NEK3 (Serine/threonine-protein kinase Nek3) in Homo sapiens [P51956]

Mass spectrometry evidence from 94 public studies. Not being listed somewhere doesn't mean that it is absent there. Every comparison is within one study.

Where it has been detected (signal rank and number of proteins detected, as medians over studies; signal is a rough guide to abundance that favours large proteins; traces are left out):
  Flp-In 293 cells | #2800 of 7700 (1 study)
  THP-1 cells | #3200 of 6400 (1 study)
  embryonic stem cells | #3900 of 9000 (3 studies, 3400 to 5800)
  Ramos cells | #3500 of 6700 (2 studies, 3000 to 4000)
  iPSC-derived midbrain progenitor cells | #3600 of 6700 (1 study)
  neural progenitor cells | #3900 of 7500 (2 studies, 2800 to 5000)
  colorectal tumor | #4600 of 10000 (1 study)
  iPSC-derived cardiomyocytes | #4500 of 8600 (2 studies, 3600 to 5300)
  lentoid bodies | #4500 of 8700 (1 study)
  HMy2.C1R cells | #4300 of 7700 (1 study)
  DAOY cells | #4200 of 7000 (1 study)
  OVCAR-8 cells | #3900 of 6000 (1 study)
  HEK293T cells | #4400 of 7400 (9 studies, middle half 4100 to 4700)
  HT-29 cells | #4600 of 8000 (2 studies, 4200 to 5100)
  U1 cells (Homo sapiens with Human immunodeficiency virus 1) | #4200 of 6400 (1 study)
  induced neurons | #4900 of 8700 (2 studies, 4500 to 5300)
  induced pluripotent stem cells | #4700 of 7800 (9 studies, middle half 4100 to 5200)
  KM12SM cells | #4400 of 6700 (1 study)
  HepG2 cells | #4900 of 8200 (9 studies, middle half 4100 to 5000)
  SW1463 cells | #5000 of 8600 (1 study)
  HFFF-TERT fibroblasts (Homo sapiens with human cytomegalovirus) | #4600 of 7300 (1 study)
  HEK293 Flp-In cells | #5000 of 8400 (1 study)
  RKO cells | #4600 of 7000 (1 study)
  trophectoderm-like cells | #5200 of 8600 (1 study)
  OCI-Ly1 cells | #5000 of 7900 (1 study)
  NCI-H2030 cells | #5000 of 7900 (1 study)
  embryoid bodies | #5500 of 9500 (1 study)
  Flp-In T-REx 293 cells | #5200 of 8300 (1 study)
  iPSC-derived dopaminergic neurons | #5300 of 8800 (1 study)
  IMR-90 cells | #5000 of 7500 (1 study)
  U2OS cells | #5600 of 9300 (2 studies, 5500 to 5600)
  HEK293 cells | #5100 of 7700 (9 studies, middle half 4600 to 5800)
  SH-SY5Y cells | #5700 of 9400 (3 studies, 5600 to 6300)
  RC-K8 cells | #5200 of 7800 (1 study)
  lymphoma cell lines | #5800 of 9100 (1 study)
  HCT116 cells | #6300 of 9700 (2 studies, 5600 to 7000)
  kidney tubular epithelial cells | #6200 of 9200 (1 study)
  foreskin fibroblasts | #6200 of 9000 (1 study)
  LS180 cells | #7500 of 11000 (1 study)

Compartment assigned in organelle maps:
  cytosol | NCI-H727 cells
  cytosol, including cytoskeleton | MCF7 cells

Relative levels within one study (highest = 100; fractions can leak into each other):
  BT-549 cells 100, HCC1187 cells 99, LCC2 cells 81, MCF7 cells 66, down to HCC1937 cells 48
  CAL-51 cells 100, HCC38 cells 67, HCC1143 cells 42, BT-20 cells 39, down to SUM149PT cells 25
  SUM185PE cells 100, BT-549 cells 39, MDA-MB-453 cells 36, HCC1599 cells 34, down to HCC2157 cells 24
  HPB-ALL cells 100, PEER cells 92, HAL-01 cells 91, MN-60 cells 87, down to MOLT-14 cells 8
  HEK293T cells 100, SK-N-AS cells 48, Jurkat cells 7, CAL-33 cells 6

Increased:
  dBET6-resistant vs parental — human A1847 ovarian cancer cells — 2.4× (n=4)
  HSV-1 infection 72 h vs 0 h — human gingival fibroblasts cultured in vitro — 1.5× (n=3)
  gefitinib-resistant HCC827/GR vs parental HCC827 — human HCC827 lung adenocarcinoma cells — quantified only in GR resistant (n=3)
  AOX expression in COX6B1 knockout vs COX6B1 knockout — human HEK293 cells — 1.5× (n=3)
  ATP5F1B knockout vs wild type — human HEK293 cells — 1.8× (n=3)
  iPSC 201B7 vs parental dermal fibroblasts — human induced pluripotent stem cells 201B7 vs human dermal fibroblasts HDF1388 in culture — 1.7× (n=3)
  hydroxychloroquine vs water control — human MIA PaCa-2 pancreatic cancer cells — quantified only in HCQ (n=3)
  10 µM TBBPA vs DMSO (8 days) — in vitro differentiated human SGBS adipocytes — quantified only in TBBPA 10 µM 8d (n=4)
  10 µM TCBPA vs DMSO (8 days) — in vitro differentiated human SGBS adipocytes — quantified only in TCBPA 10 µM 8d (n=4)
  heterozygous USP7 knockout vs wild type, differentiated — human SH-SY5Y neuroblastoma cells — 5.1× (n=3)
  differentiated vs undifferentiated, wild type — human SH-SY5Y neuroblastoma cells — 2.1× (n=3)
  1 nM R1881 for 28 h vs DMSO — human VCaP prostate cancer cells after 2 days in hormone-deprived medium — 2.9× (n=3)

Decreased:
  STBD1 siRNA knockdown vs control siRNA — human clear cell renal cell carcinoma (ccRCC) cell line cells — 1.8× (n=3)
  cortical organoids (IDMA medium) vs undifferentiated iPSCs — 10-week cortical organoids differentiated from human induced pluripotent stem cells vs human induced pluripotent stem cells (UCLiOO017-A-1 line) — quantified only in iPSC (n=3)
  hypoxia (1% O2, 1 week) vs normoxia (21% O2) — human HEK293 wild-type cells — 1.5× (n=3)
  chronic heat stress 39 °C for 4 days vs 37 °C, wild type — human HEK293T cells — 2.4× (n=3)
  chronic heat stress 39 °C for 1 day vs 37 °C, Hsp90α knockout — human HEK293T cells — 1.7× (n=3)
  chronic heat stress 39 °C for 4 days vs 37 °C, Hsp90α knockout — human HEK293T cells — 1.8× (n=3)
  cPDS vs untreated — human HEK293T cells — 1.6× (n=5)
  MG132 vs DMSO in complete medium — human HEK293T cells — 1.7× (n=4)
  MG132 vs DMSO in cysteine-free medium — human HEK293T cells — 1.6× (n=4)
  PHD2 and GSTP1 double knockout vs control — human HT29 colorectal cancer cells — 2.9× (n=3)
  DMAG-17 (3 days) vs untreated — proliferative early-passage human IMR90 lung fibroblasts — 1.9× (n=3)
  day 7 of neuronal induction vs undifferentiated iPSCs — human iPSC-derived cells carrying doxycycline-inducible NGN2, cultured feeder-free — 2.4× (n=3)
  day 14 of neuronal induction vs undifferentiated iPSCs — human iPSC-derived cells carrying doxycycline-inducible NGN2, cultured feeder-free — 2.2× (n=3)
  day 60 vs day 5 of maturation, wild type — human iPSC-derived cardiomyocytes — quantified only in WT day 5 (n=3)
  passage 0 vs day 17 of differentiation — human induced pluripotent stem cells differentiated into keratinocytes in culture — 1.7× (n=5)
  day 7 of neuronal differentiation vs undifferentiated iPSCs — human KOLF2.1J iPSCs differentiated into neurons in culture — 2.7× (n=5)
  day 7 of differentiation vs day 0 iPSCs — human Ff-I01 iPSCs differentiated into hepatocyte-like cells in 2D culture — 1.5× (n=3)
  day 13 of differentiation vs day 0 iPSCs — human Ff-I01 iPSCs differentiated into hepatocyte-like cells in 2D culture — 1.9× (n=3)
  day 17 of differentiation vs day 0 iPSCs — human Ff-I01 iPSCs differentiated into hepatocyte-like cells in 2D culture — 3.8× (n=2)
  day 21 of differentiation vs day 0 iPSCs — human Ff-I01 iPSCs differentiated into hepatocyte-like cells in 2D culture — 3.1× (n=3)
  imatinib-resistant ImR vs parental K562, both drug-free — human K562 chronic myeloid leukemia cells and their imatinib-resistant derivative ImR — 1.9× (n=4)
  tamoxifen-resistant (TAMR) vs parental, both serum-starved and unstimulated — human MCF7 breast cancer cells — 3.3× (n=3)
  long-term estrogen-deprived (LTED) cells in their own estrogen-free medium vs parental cells in normal medium — human MCF7 breast cancer cells — 1.7× (n=3)
  tamoxifen-resistant (TAMR) cells with 4-hydroxytamoxifen vs parental cells in normal medium — human MCF7 breast cancer cells — 4.7× (n=3)
  JNJ-64619178 plus indisulam (96 h) vs DMSO — human PSN1 pancreatic cancer cells — 1.7× (n=8)
  hypoxia vs normoxia, both at pH 6.4 — human SW1222 colorectal cancer cells — 1.6× (n=3)

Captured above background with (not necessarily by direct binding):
  XO44 probe vs no probe — XO44 probe pull-downs from human MV4-11 cells — quantified only in Probe only (n=2)

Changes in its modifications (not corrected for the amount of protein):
  S319 phosphorylation (P51956): 10% serum (10 min) vs untreated — human MIA PaCa-2 cells — 2× higher (n=4)
  S325 phosphorylation (P51956): 10% serum (10 min) vs untreated — human ML-1 cells — 6.3× lower (n=4)
  S355 phosphorylation (P51956): MRTX1257 (72 h) vs DMSO — human NCI-H358 lung cancer cells — 1.5× lower (n=4)
  S355 phosphorylation (P51956): DYRK1A(WT)-SFB overexpression vs parental — human RPE-1 retinal pigment epithelial cells — 1.5× lower (n=4)
  S355 phosphorylation (P51956): kinase-dead DYRK1A(K188R)-SFB vs wild-type DYRK1A-SFB overexpression — human RPE-1 retinal pigment epithelial cells — 1.4× higher (n=4)
  S355 phosphorylation (P51956): 4 days vs 0 min of differentiation — human pluripotent stem cells differentiating into cerebral organoids — 1.6× higher (n=4)
  S355 phosphorylation (P51956): 8 days vs 0 min of differentiation — human pluripotent stem cells differentiating into cerebral organoids — 1.5× higher (n=4)
  T479 phosphorylation (P51956): MRTX1257 (24 h) vs DMSO — human MIA PaCa-2 pancreatic cancer cells — 1.4× lower (n=4)